# Mitochondrial intermediate peptidase (MIPEP), Chlorocebus sabaeus

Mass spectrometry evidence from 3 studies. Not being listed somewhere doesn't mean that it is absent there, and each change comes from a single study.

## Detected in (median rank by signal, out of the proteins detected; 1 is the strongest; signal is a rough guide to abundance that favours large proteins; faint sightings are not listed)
- COS-7 cells: rank 1400 of 7900 (1 study)
- Vero E6 cells: rank 2000 of 4000 (1 study)
- Vero E6 cells (Chlorocebus sabaeus with Severe acute respiratory syndrome coronavirus 2): rank 2600 of 4300 (2 studies, 2100 to 3000)